APZ42_024143 Myosin heavy chain in Daphnia magna [A0A162DGC9]

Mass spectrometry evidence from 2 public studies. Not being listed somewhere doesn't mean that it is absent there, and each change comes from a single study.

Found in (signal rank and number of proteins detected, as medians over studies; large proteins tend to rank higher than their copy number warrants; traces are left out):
* whole organism [#4 of 2300 (1 study)]
* whole body [#7 of 4400 (1 study)]
* gut [#50 of 5000 (1 study)]